Efcab2 (Dynein regulatory complex protein 8) in Mus musculus

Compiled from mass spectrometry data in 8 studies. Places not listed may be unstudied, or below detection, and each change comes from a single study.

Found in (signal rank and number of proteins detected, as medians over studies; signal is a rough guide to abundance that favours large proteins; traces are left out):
round spermatids	#2500 of 6100 (2 studies)
sperm	#2700 of 4600 (2 studies, 2600 to 2700)
testis	#3700 of 5900 (3 studies, 490 to 3900)
spermatocytes	#4600 of 7000 (1 study)

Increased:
round spermatids vs late diplotene spermatocytes [sorted male germ cells from mouse testis]: 2.3x (n=3)
zygotene vs leptotene spermatocytes [sorted male germ cells from mouse testis]: 1.9x (n=3)

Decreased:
human aromatase overexpression (AROM+) vs wild type [testis of 11-month-old male mice]: 2.7x (n=3)